# Proteasomal ATPase associated factor 1 (PAAF1), Chlorocebus sabaeus [A0A0D9QVM5]

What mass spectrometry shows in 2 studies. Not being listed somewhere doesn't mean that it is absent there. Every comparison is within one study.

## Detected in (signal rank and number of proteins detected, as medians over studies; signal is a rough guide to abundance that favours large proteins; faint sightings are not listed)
Vero E6 cells (Chlorocebus sabaeus with Severe acute respiratory syndrome coronavirus 2): rank 2800 of 6100 (1 study)
Vero E6 cells: rank 3100 of 6100 (1 study)
COS-7 cells: rank 4900 of 7900 (1 study)